Txndc2, Thioredoxin domain-containing protein 2 in Rattus norvegicus [Q5XHX6]

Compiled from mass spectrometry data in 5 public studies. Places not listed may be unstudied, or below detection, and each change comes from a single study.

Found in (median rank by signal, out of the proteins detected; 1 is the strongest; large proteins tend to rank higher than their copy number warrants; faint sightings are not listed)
  spermatids: no. 700 of 4200 (1 study)
  spermatocytes: no. 880 of 4300 (1 study)
  testis: no. 1200 of 3000 (4 studies, 800 to 1600)
  Sertoli cells: no. 3000 of 4400 (1 study)

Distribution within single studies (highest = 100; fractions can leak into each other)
  testis 100

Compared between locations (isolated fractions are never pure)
  testis vs liver, both fresh frozen [Rattus norvegicus]: quantified only in testis frozen (n=4)